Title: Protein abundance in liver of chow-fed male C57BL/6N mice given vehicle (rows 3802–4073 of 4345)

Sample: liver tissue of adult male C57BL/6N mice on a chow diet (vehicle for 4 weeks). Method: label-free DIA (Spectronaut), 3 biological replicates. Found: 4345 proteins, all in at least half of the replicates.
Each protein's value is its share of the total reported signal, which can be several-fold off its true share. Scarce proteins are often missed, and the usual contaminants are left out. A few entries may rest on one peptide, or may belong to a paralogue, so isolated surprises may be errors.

3802. Oard1 ADP-ribose glycohydrolase OARD1 [Q8R5F3]; 5.9 ppm
3803. Dhrs13 Dehydrogenase/reductase SDR family member 13 [Q5SS80]; 5.9 ppm
3804. Fbxo7 F-box only protein 7 [Q3U7U3]; 5.9 ppm
3805. Eif2b1 Translation initiation factor eIF2B subunit alpha [Q99LC8]; 5.9 ppm
3806. Thoc2 THO complex subunit 2 [B1AZI6]; 5.9 ppm
3807. Relch RAB11-binding protein RELCH [Q148V7]; 5.9 ppm
3808. Cnot3 CCR4-NOT transcription complex subunit 3 [Q8K0V4]; 5.8 ppm
3809. Arrb2 Beta-arrestin-2 [Q91YI4]; 5.8 ppm
3810. Ubxn6 UBX domain-containing protein 6 [Q99PL6]; 5.8 ppm
3811. Akap8 A-kinase anchor protein 8 [Q9DBR0]; 5.8 ppm
3812. Wdr48 WD repeat-containing protein 48 [Q8BH57]; 5.8 ppm
3813. Crls1 Cardiolipin synthase (CMP-forming) [Q80ZM8]; 5.8 ppm
3814. Pik3c3 Phosphatidylinositol 3-kinase catalytic subunit type 3 [Q6PF93]; 5.8 ppm
3815. Rab17 Ras-related protein Rab-17 [P35292]; 5.8 ppm
3816. Rae1 mRNA export factor [Q8C570]; 5.8 ppm
3817. Stk38 Serine/threonine-protein kinase 38 [Q91VJ4]; 5.8 ppm
3818. Use1 Vesicle transport protein USE1 [Q9CQ56]; 5.8 ppm
3819. Naaladl2 N-acetylated alpha-linked acidic dipeptidase-like 2 [A0A0N4SUJ3]; 5.8 ppm
3820. Fscn1 Fascin [Q61553]; 5.8 ppm
3821. Clip1 CAP-Gly domain-containing linker protein 1 [Q922J3]; 5.8 ppm
3822. Ppp1r12a Protein phosphatase 1 regulatory subunit 12A [Q9DBR7]; 5.8 ppm
3823. Dctpp1 dCTP pyrophosphatase 1 [Q9QY93]; 5.8 ppm
3824. Bzw2 eIF5-mimic protein 1 [Q91VK1]; 5.8 ppm
3825. Uba7 Ubiquitin-like modifier-activating enzyme 7 [Q9DBK7]; 5.7 ppm
3826. P10404 MLV-related proviral Env polyprotein; 5.7 ppm
3827. Rft1 Man(5)GlcNAc(2)-PP-dolichol translocation protein RFT1 [Q8C3B8]; 5.7 ppm
3828. Ube3c Ubiquitin-protein ligase E3C [Q80U95]; 5.7 ppm
3829. Vav2 Guanine nucleotide exchange factor VAV2 [Q60992]; 5.7 ppm
3830. Ythdf2 YTH domain-containing family protein 2 [Q91YT7]; 5.7 ppm
3831. Dysf Dysferlin [Q9ESD7]; 5.7 ppm
3832. Commd10 COMM domain-containing protein 10 [Q8JZY2]; 5.7 ppm
3833. Ccnk Cyclin-K [O88874]; 5.7 ppm
3834. Trmt5 tRNA (guanine(37)-N(1))-methyltransferase [Q9D0C4]; 5.7 ppm
3835. Crnkl1 Crooked neck-like protein 1 [P63154]; 5.7 ppm
3836. Dio1 Type I iodothyronine deiodinase [Q61153]; 5.7 ppm
3837. Ablim1 Actin-binding LIM protein 1 [Q8K4G5]; 5.7 ppm
3838. Exoc8 Exocyst complex component 8 [Q6PGF7]; 5.7 ppm
3839. Mepce 7SK snRNA methylphosphate capping enzyme [Q8K3A9]; 5.7 ppm
3840. Rabggtb Geranylgeranyl transferase type-2 subunit beta [P53612]; 5.6 ppm
3841. Psd3 PH and SEC7 domain-containing protein 3 [Q2PFD7]; 5.6 ppm
3842. Gsk3a Glycogen synthase kinase-3 alpha [Q2NL51]; 5.6 ppm
3843. Snapin SNARE-associated protein Snapin [Q9Z266]; 5.6 ppm
3844. Chchd10 Coiled-coil-helix-coiled-coil-helix domain containing 10 [Q7TNL9]; 5.6 ppm
3845. Pus1 Pseudouridylate synthase 1 homolog [Q9WU56]; 5.6 ppm
3846. Asah2 Neutral ceramidase [Q9JHE3]; 5.6 ppm
3847. Slc25a44 Solute carrier family 25 member 44 [Q8BGF9]; 5.6 ppm
3848. Mid1ip1 Mid1-interacting protein 1 [Q9CQ20]; 5.6 ppm
3849. Apof Apolipoprotein F [Q91V80]; 5.6 ppm
3850. Hfe Hereditary hemochromatosis protein homolog [P70387]; 5.6 ppm
3851. Stambp STAM-binding protein [Q9CQ26]; 5.6 ppm
3852. Nfix Nuclear factor 1 X-type [P70257]; 5.6 ppm
3853. Bltp3b Bridge-like lipid transfer protein family member 3B [A2RSJ4]; 5.6 ppm
3854. Nup133 Nuclear pore complex protein Nup133 [Q8R0G9]; 5.6 ppm
3855. Gtf2f2 General transcription factor IIF subunit 2 [Q8R0A0]; 5.6 ppm
3856. Tom1l2 TOM1-like protein 2 [Q5SRX1]; 5.6 ppm
3857. S100a16 Protein S100-A16 [Q9D708]; 5.5 ppm
3858. Aak1 AP2-associated protein kinase 1 [Q3UHJ0]; 5.5 ppm
3859. Fbln1 Fibulin-1 [Q08879]; 5.5 ppm
3860. Marchf6 E3 ubiquitin-protein ligase MARCHF6 [Q6ZQ89]; 5.5 ppm
3861. Atp7b Copper-transporting ATPase 2 [Q64446]; 5.5 ppm
3862. Tut7 Terminal uridylyltransferase 7 [Q5BLK4]; 5.5 ppm
3863. Eif2ak2 Interferon-induced, double-stranded RNA-activated protein kinase [Q03963]; 5.5 ppm
3864. Ifi204 Interferon-activable protein 204 [P0DOV2]; 5.5 ppm
3865. Kng2 Kininogen 2 [Q6S9I0]; 5.5 ppm
3866. Fbxl20 F-box/LRR-repeat protein 20 [Q9CZV8]; 5.5 ppm
3867. Tfb1m Dimethyladenosine transferase 1, mitochondrial [Q8JZM0]; 5.5 ppm
3868. Snx7 Sorting nexin 7 [F8WI30]; 5.4 ppm
3869. Rnf126 E3 ubiquitin-protein ligase RNF126 [Q91YL2]; 5.4 ppm
3870. Mrpl33 Large ribosomal subunit protein bL33m [Q9CQP0]; 5.4 ppm
3871. Sp1 Transcription factor Sp1 [O89090]; 5.4 ppm
3872. Cyp2c55 Cytochrome P450 2C55 [Q9D816]; 5.4 ppm
3873. Wdr26 WD repeat-containing protein 26 [Q8C6G8]; 5.4 ppm
3874. Nhsl3 NHS-like protein 3 [A2A7S8]; 5.4 ppm
3875. Plekha7 Pleckstrin homology domain-containing family A member 7 [Q3UIL6]; 5.4 ppm
3876. Arf2 ADP-ribosylation factor 2 [Q8BSL7]; 5.4 ppm
3877. Lyrm7 Complex III assembly factor LYRM7 [Q9DA03]; 5.4 ppm
3878. Toe1 Target of EGR1 protein 1 [Q9D2E2]; 5.4 ppm
3879. Ttc39b Tetratricopeptide repeat protein 39B [Q8BYY4]; 5.4 ppm
3880. Ezr Ezrin [P26040]; 5.4 ppm
3881. Stk3 Serine/threonine-protein kinase 3 [Q9JI10]; 5.3 ppm
3882. Ensa Alpha-endosulfine [P60840]; 5.3 ppm
3883. Tox/Tox3/Tox4 Thymocyte selection-associated high mobility group box protein TOX [Q66JW3]; 5.3 ppm
3884. Ttc19 Tetratricopeptide repeat protein 19, mitochondrial [Q8CC21]; 5.3 ppm
3885. Ear6 Ear6 protein [Q923L7]; 5.3 ppm
3886. Hsbp1 Heat shock factor-binding protein 1 [Q9CQZ1]; 5.3 ppm
3887. Appl1 DCC-interacting protein 13-alpha [Q8K3H0]; 5.3 ppm
3888. Polr2h DNA-directed RNA polymerases I, II, and III subunit RPABC3 [Q923G2]; 5.3 ppm
3889. Stat2 Signal transducer and activator of transcription [Q9QXJ2]; 5.3 ppm
3890. Mtmr1 Phosphatidylinositol-3-phosphate phosphatase MTMR1 [Q9Z2C4]; 5.3 ppm
3891. Igkv19-93 Immunoglobulin kappa chain variable 19-93 [A0A0G2JFZ3]; 5.3 ppm
3892. Mpdz Multiple PDZ domain protein [Q8VBX6]; 5.3 ppm
3893. Cdc73 Parafibromin [Q8JZM7]; 5.3 ppm
3894. Pik3r1 Phosphatidylinositol 3-kinase regulatory subunit alpha [P26450]; 5.2 ppm
3895. Smim1 Small integral membrane protein 1 [P0C8K7]; 5.2 ppm
3896. Naa16 N-alpha-acetyltransferase 16, NatA auxiliary subunit [Q9DBB4]; 5.2 ppm
3897. Exosc7 Exosome complex exonuclease RRP42 [Q9D0M0]; 5.2 ppm
3898. F13b Coagulation factor XIII B chain [Q07968]; 5.2 ppm
3899. Vps26c Vacuolar protein sorting-associated protein 26C [O35075]; 5.2 ppm
3900. Mlx Max-like protein X [O08609]; 5.2 ppm
3901. Cwc15 Spliceosome-associated protein CWC15 homolog [Q9JHS9]; 5.2 ppm
3902. Upf2 Regulator of nonsense transcripts 2 [A2AT37]; 5.2 ppm
3903. Heatr5b HEAT repeat-containing protein 5B [Q8C547]; 5.2 ppm
3904. Oma1 Metalloendopeptidase OMA1, mitochondrial [Q9D8H7]; 5.2 ppm
3905. Cpeb3 Cytoplasmic polyadenylation element-binding protein 3 [Q7TN99]; 5.2 ppm
3906. Zfand2b AN1-type zinc finger protein 2B [Q91X58]; 5.2 ppm
3907. Smarce1 SWI/SNF-related matrix-associated actin-dependent regulator of chromatin subfamily E member 1 [O54941]; 5.2 ppm
3908. Aars2 Alanine--tRNA ligase, mitochondrial [Q14CH7]; 5.2 ppm
3909. Bcas2 Pre-mRNA-splicing factor SPF27 [Q9D287]; 5.1 ppm
3910. Pno1 RNA-binding protein PNO1 [Q9CPS7]; 5.1 ppm
3911. Vps33a Vacuolar protein sorting-associated protein 33A [Q9D2N9]; 5.1 ppm
3912. Ttc9c Tetratricopeptide repeat protein 9C [Q810A3]; 5.1 ppm
3913. Rhag Ammonium transporter Rh type A [Q9QUT0]; 5.1 ppm
3914. Bcam Basal cell adhesion molecule [Q9R069]; 5.1 ppm
3915. Get4 Golgi to ER traffic protein 4 homolog [Q9D1H7]; 5.1 ppm
3916. Bnip2/Atcay BCL2/adenovirus E1B 19 kDa protein-interacting protein 2 [O54940]; 5.1 ppm
3917. Rpl37 Large ribosomal subunit protein eL37 [Q9D823]; 5.1 ppm
3918. Znfx1 NFX1-type zinc finger-containing protein 1 [Q8R151]; 5.1 ppm
3919. Rrm1 Ribonucleoside-diphosphate reductase large subunit [P07742]; 5.1 ppm
3920. Ppie Peptidyl-prolyl cis-trans isomerase E [Q9QZH3]; 5.1 ppm
3921. Nmnat3 Nicotinamide/nicotinic acid mononucleotide adenylyltransferase 3 [Q99JR6]; 5.1 ppm
3922. Dnajc2 DnaJ homolog subfamily C member 2 [P54103]; 5 ppm
3923. Necab1 N-terminal EF-hand calcium-binding protein 1 [Q8BG18]; 5 ppm
3924. Stx6 Syntaxin-6 [Q9JKK1]; 5 ppm
3925. Entpd8 Ectonucleoside triphosphate diphosphohydrolase 8 [Q8K0L2]; 5 ppm
3926. Mrpl10 Large ribosomal subunit protein uL10m [Q3TBW2]; 5 ppm
3927. Nek9 Serine/threonine-protein kinase Nek9 [Q8K1R7]; 5 ppm
3928. Tmem150a Transmembrane protein 150A [Q91WN2]; 5 ppm
3929. Lcmt1 Leucine carboxyl methyltransferase 1 [A0A0U1RNF2]; 4.9 ppm
3930. Ascc2 Activating signal cointegrator 1 complex subunit 2 [Q91WR3]; 4.9 ppm
3931. Slc47a1 Multidrug and toxin extrusion protein 1 [Q8K0H1]; 4.9 ppm
3932. Ogn Mimecan [Q62000]; 4.9 ppm
3933. Sun2 SUN domain-containing protein 2 [Q8BJS4]; 4.9 ppm
3934. Ppp1r12c Protein phosphatase 1 regulatory subunit 12C [Q3UMT1]; 4.9 ppm
3935. Arvcf Splicing regulator ARVCF [P98203]; 4.9 ppm
3936. Lemd2 LEM domain-containing protein 2 [Q6DVA0]; 4.9 ppm
3937. Lpin2 Phosphatidate phosphatase LPIN2 [Q99PI5]; 4.9 ppm
3938. Zc3h14 Zinc finger CCCH domain-containing protein 14 [Q8BJ05]; 4.9 ppm
3939. Ascc3 Activating signal cointegrator 1 complex subunit 3 [E9PZJ8]; 4.8 ppm
3940. Upp2 Uridine phosphorylase 2 [Q8CGR7]; 4.8 ppm
3941. Cog7 Conserved oligomeric Golgi complex subunit 7 [Q3UM29]; 4.8 ppm
3942. Pds5a Sister chromatid cohesion protein PDS5 homolog A [Q6A026]; 4.8 ppm
3943. Map1lc3b Microtubule-associated protein 1 light chain 3 beta [Q9CQV6]; 4.8 ppm
3944. Triobp TRIO and F-actin-binding protein [Q99KW3]; 4.8 ppm
3945. Ptgr1 Prostaglandin reductase 1 [Q91YR9]; 4.8 ppm
3946. Trp53rka non-specific serine/threonine protein kinase [Q5U452]; 4.8 ppm
3947. Cyp17a1 Steroid 17-alpha-hydroxylase/17,20 lyase [P27786]; 4.8 ppm
3948. Gtf2b Transcription initiation factor IIB [P62915]; 4.8 ppm
3949. Exosc10 Exosome complex component 10 [P56960]; 4.8 ppm
3950. Plin5 Perilipin-5 [Q8BVZ1]; 4.8 ppm
3951. Slc25a17 Peroxisomal membrane protein PMP34 [O70579]; 4.8 ppm
3952. Map4k5 Mitogen-activated protein kinase kinase kinase kinase 5 [Q8BPM2]; 4.7 ppm
3953. Selenos Selenoprotein S [Q9BCZ4]; 4.7 ppm
3954. Pi4k2a Phosphatidylinositol 4-kinase type 2-alpha [Q2TBE6]; 4.7 ppm
3955. Pih1d1 PIH1 domain-containing protein 1 [Q9CQJ2]; 4.7 ppm
3956. Ado 2-aminoethanethiol dioxygenase [Q6PDY2]; 4.7 ppm
3957. Ckap4 Cytoskeleton-associated protein 4 [Q8BMK4]; 4.7 ppm
3958. Mark2 Serine/threonine-protein kinase MARK2 [A0A0R4J0B1]; 4.7 ppm
3959. Usp39 Ubiquitin carboxyl-terminal hydrolase 39 [Q3TIX9]; 4.7 ppm
3960. Baiap2l1 BAR/IMD domain-containing adapter protein 2-like 1 [Q9DBJ3]; 4.7 ppm
3961. Arhgef7 Rho guanine nucleotide exchange factor 7 [Q9ES28]; 4.7 ppm
3962. Ptpn1 Tyrosine-protein phosphatase non-receptor type 1 [P35821]; 4.7 ppm
3963. Plekha5 Pleckstrin homology domain containing, family A member 5 [E9Q6H8]; 4.6 ppm
3964. Vma22 Vacuolar ATPase assembly protein VMA22 [Q8VE99]; 4.6 ppm
3965. Pip4k2c Phosphatidylinositol 5-phosphate 4-kinase type-2 gamma [Q91XU3]; 4.6 ppm
3966. Lyar Cell growth-regulating nucleolar protein [Q08288]; 4.6 ppm
3967. Nup37 Nucleoporin Nup37 [Q9CWU9]; 4.6 ppm
3968. Larp7 La-related protein 7 [Q05CL8]; 4.6 ppm
3969. Serpinf1 Pigment epithelium-derived factor [P97298]; 4.6 ppm
3970. Mgam Sucrase-isomaltase, intestinal [A0A0J9YVE6]; 4.6 ppm
3971. Pgap1 GPI inositol-deacylase [Q3UUQ7]; 4.6 ppm
3972. Acsl3 Fatty acid CoA ligase Acsl3 [Q9CZW4]; 4.6 ppm
3973. Zc3h4 Zinc finger CCCH domain-containing protein 4 [Q6ZPZ3]; 4.5 ppm
3974. Itgav Integrin alpha-V [P43406]; 4.5 ppm
3975. Exosc4 Exosome complex component RRP41 [Q921I9]; 4.5 ppm
3976. Rnaseh2a Ribonuclease H2 subunit A [Q9CWY8]; 4.5 ppm
3977. Brix1 Ribosome biogenesis protein BRX1 homolog [Q9DCA5]; 4.5 ppm
3978. Dnajc25 DnaJ homolog subfamily C member 25 [A2ALW5]; 4.5 ppm
3979. Hook2 Protein Hook homolog 2 [Q7TMK6]; 4.5 ppm
3980. Pofut1 GDP-fucose protein O-fucosyltransferase 1 [Q91ZW2]; 4.5 ppm
3981. Usp16 Ubiquitin carboxyl-terminal hydrolase 16 [Q99LG0]; 4.5 ppm
3982. Acot9 Acyl-coenzyme A thioesterase 9, mitochondrial [Q9R0X4]; 4.5 ppm
3983. Erbin Erbin [Q80TH2]; 4.5 ppm
3984. Pik3cb Phosphatidylinositol 4,5-bisphosphate 3-kinase catalytic subunit beta isoform [Q8BTI9]; 4.5 ppm
3985. Mgat1 Alpha-1,3-mannosyl-glycoprotein 2-beta-N-acetylglucosaminyltransferase [P27808]; 4.5 ppm
3986. Ctu2 Cytoplasmic tRNA 2-thiolation protein 2 [Q3U308]; 4.5 ppm
3987. Smim12 Small integral membrane protein 12 [Q78RX3]; 4.5 ppm
3988. Ints1 Integrator complex subunit 1 [Q6P4S8]; 4.5 ppm
3989. Gatc Glutamyl-tRNA(Gln) amidotransferase subunit C, mitochondrial [Q8CBY0]; 4.4 ppm
3990. Cnot11 CCR4-NOT transcription complex subunit 11 [Q9CWN7]; 4.4 ppm
3991. Snx17 Sorting nexin-17 [Q8BVL3]; 4.4 ppm
3992. Pdf Peptide deformylase, mitochondrial [S4R2K0]; 4.4 ppm
3993. Susd2 Sushi domain-containing protein 2 [Q9DBX3]; 4.4 ppm
3994. Ccdc50 Coiled-coil domain-containing protein 50 [Q810U5]; 4.4 ppm
3995. Dapk2 Death-associated protein kinase 2 [Q8VDF3]; 4.4 ppm
3996. Shoc2 Leucine-rich repeat protein SHOC-2 [O88520]; 4.4 ppm
3997. Rabgap1l Rab GTPase-activating protein 1-like [A6H6A9]; 4.4 ppm
3998. Arhgap35 Rho GTPase-activating protein 35 [Q91YM2]; 4.4 ppm
3999. Arsa Arylsulfatase A [P50428]; 4.4 ppm
4000. Rpap3 RNA polymerase II-associated protein 3 [Q9D706]; 4.3 ppm
4001. Phldb2 Pleckstrin homology-like domain family B member 2 [Q8K1N2]; 4.3 ppm
4002. Zw10 Centromere/kinetochore protein zw10 homolog [O54692]; 4.3 ppm
4003. Cpb2 Carboxypeptidase B2 [Q9JHH6]; 4.3 ppm
4004. Stard13 StAR-related lipid transfer protein 13 [Q923Q2]; 4.3 ppm
4005. Tacc1 Transforming acidic coiled-coil-containing protein 1 [Q6Y685]; 4.3 ppm
4006. Slain2 SLAIN motif-containing protein 2 [Q8CI08]; 4.3 ppm
4007. Pyroxd2 Pyridine nucleotide-disulfide oxidoreductase domain-containing protein 2 [Q3U4I7]; 4.3 ppm
4008. Rnase4 Ribonuclease 4 [Q8C7E4]; 4.3 ppm
4009. Tep1 Telomerase protein component 1 [P97499]; 4.3 ppm
4010. Mapda N6-Methyl-AMP deaminase [Q80SY6]; 4.3 ppm
4011. Pten Phosphatidylinositol 3,4,5-trisphosphate 3-phosphatase and dual-specificity protein phosphatase PTEN [O08586]; 4.3 ppm
4012. Plvap Plasmalemma vesicle-associated protein [Q91VC4]; 4.3 ppm
4013. Prox1 Prospero homeobox protein 1 [P48437]; 4.3 ppm
4014. Cmtr1 Cap-specific mRNA (nucleoside-2'-O-)-methyltransferase 1 [Q9DBC3]; 4.3 ppm
4015. Trip12 E3 ubiquitin-protein ligase TRIP12 [G5E870]; 4.2 ppm
4016. Smim11 Small integral membrane protein 11 [Q99J19]; 4.2 ppm
4017. Pvalb Parvalbumin alpha [P32848]; 4.2 ppm
4018. Ppic Peptidyl-prolyl cis-trans isomerase C [P30412]; 4.2 ppm
4019. Akap13 A-kinase anchor protein 13 [E9Q394]; 4.2 ppm
4020. Unc119b Protein unc-119 homolog B [Q8C4B4]; 4.2 ppm
4021. Ncbp2as2 Ncbp2 antisense 2 (head to head) [A0A0J9YTR2]; 4.2 ppm
4022. Serpinb1a Leukocyte elastase inhibitor A [Q9D154]; 4.2 ppm
4023. Vps18 Vacuolar protein sorting-associated protein 18 homolog [Q8R307]; 4.2 ppm
4024. Trappc12 Trafficking protein particle complex subunit 12 [Q8K2L8]; 4.2 ppm
4025. Nudcd3 NudC domain-containing protein 3 [Q8R1N4]; 4.2 ppm
4026. Osbpl9 Oxysterol-binding protein-related protein 9 [A2A8Z1]; 4.2 ppm
4027. Ddx42 ATP-dependent RNA helicase DDX42 [Q810A7]; 4.2 ppm
4028. Tor1b Torsin-1B [Q9ER41]; 4.1 ppm
4029. Nubp2 Cytosolic Fe-S cluster assembly factor NUBP2 [Q9R061]; 4.1 ppm
4030. Ano10 Anoctamin-10 [Q8BH79]; 4.1 ppm
4031. Golga5 Golgin subfamily A member 5 [Q9QYE6]; 4.1 ppm
4032. Slc17a2 Sodium-dependent phosphate transport protein 3 [Q5SZA1]; 4.1 ppm
4033. Parp3 Protein mono-ADP-ribosyltransferase PARP3 [Q3ULW8]; 4.1 ppm
4034. Glyr1 Cytokine-like nuclear factor N-PAC [Q922P9]; 4.1 ppm
4035. Ipo11 Importin-11 [Q8K2V6]; 4.1 ppm
4036. Csrp2 Cysteine and glycine-rich protein 2 [P97314]; 4.1 ppm
4037. Strn4 Striatin-4 [P58404]; 4 ppm
4038. Mme Neprilysin [Q61391]; 4 ppm
4039. Gbp7 Guanylate-binding protein 7 [Q91Z40]; 4 ppm
4040. Elp2 Elongator complex protein 2 [Q91WG4]; 4 ppm
4041. Alg11 GDP-Man:Man(3)GlcNAc(2)-PP-Dol alpha-1,2-mannosyltransferase [Q3TZM9]; 4 ppm
4042. Psmg3 Proteasome assembly chaperone 3 [Q9CZH3]; 4 ppm
4043. Zng1 Zinc-regulated GTPase metalloprotein activator 1 [Q8VEH6]; 4 ppm
4044. Alas1 5-aminolevulinate synthase, non-specific, mitochondrial [Q8VC19]; 4 ppm
4045. Safb2 Scaffold attachment factor B2 [Q80YR5]; 4 ppm
4046. Lpin1 Phosphatidate phosphatase LPIN1 [Q91ZP3]; 4 ppm
4047. Bag1 BAG family molecular chaperone regulator 1 [Q60739]; 4 ppm
4048. Ube2f NEDD8-conjugating enzyme UBE2F [Q9CY34]; 4 ppm
4049. Trp53i11 Tumor protein p53-inducible protein 11 [Q4QQM4]; 4 ppm
4050. Bag5 BAG family molecular chaperone regulator 5 [Q8CI32]; 3.9 ppm
4051. Prpf31 U4/U6 small nuclear ribonucleoprotein Prp31 [Q8CCF0]; 3.9 ppm
4052. Gls Glutaminase kidney isoform, mitochondrial [D3Z7P3]; 3.9 ppm
4053. Znf598 E3 ubiquitin-protein ligase ZNF598 [Q80YR4]; 3.9 ppm
4054. Snx24 Sorting nexin-24 [Q9CRB0]; 3.9 ppm
4055. Smim15 Small integral membrane protein 15 [Q3UTD9]; 3.9 ppm
4056. Rrp12 RRP12-like protein [Q6P5B0]; 3.9 ppm
4057. Cebpb CCAAT/enhancer-binding protein beta [P28033]; 3.9 ppm
4058. Copz2 Coatomer subunit zeta-2 [Q9JHH9]; 3.9 ppm
4059. Cog4 Conserved oligomeric Golgi complex subunit 4 [Q8R1U1]; 3.9 ppm
4060. Gbp9 Guanylate-binding protein 9 [Q8BTS3]; 3.8 ppm
4061. Taf9b/Taf9 Transcription initiation factor TFIID subunit 9B [Q6NZA9]; 3.8 ppm
4062. D2hgdh D-2-hydroxyglutarate dehydrogenase, mitochondrial [Q8CIM3]; 3.8 ppm
4063. Scamp2 Secretory carrier-associated membrane protein 2 [Q9ERN0]; 3.8 ppm
4064. Trappc11 Trafficking protein particle complex subunit 11 [B2RXC1]; 3.8 ppm
4065. Pkn1 Serine/threonine-protein kinase N1 [P70268]; 3.8 ppm
4066. Myef2 Myelin expression factor 2 [Q8C854]; 3.8 ppm
4067. Dus3l tRNA-dihydrouridine(47) synthase [NAD(P)(+)]-like [Q91XI1]; 3.8 ppm
4068. Kank1 KN motif and ankyrin repeat domains 1 [E9Q238]; 3.8 ppm
4069. Tmtc3 Protein O-mannosyl-transferase TMTC3 [Q8BRH0]; 3.8 ppm
4070. Mcrip1 Mapk-regulated corepressor-interacting protein 1 [Q3UGS4]; 3.8 ppm
4071. Ehd4 EH domain-containing protein 4 [Q9EQP2]; 3.7 ppm
4072. Smug1 Single-strand selective monofunctional uracil DNA glycosylase [Q6P5C5]; 3.7 ppm
4073. Tm6sf2 Transmembrane 6 superfamily member 2 [Q8R1J1]; 3.7 ppm